Title: NP_001006405.1 T-complex protein 1 subunit alpha in Gallus gallus

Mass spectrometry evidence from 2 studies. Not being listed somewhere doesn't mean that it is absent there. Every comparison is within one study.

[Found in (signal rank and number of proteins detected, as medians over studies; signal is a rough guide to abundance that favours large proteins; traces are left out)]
- DF-1 cells	no. 87 of 2800 (1 study)
- DF-1 cells (Gallus gallus with Infectious bursal disease virus)	no. 90 of 2900 (1 study)
- upper beak epithelium	no. 170 of 1500 (1 study)
- egg tooth	no. 180 of 1400 (1 study)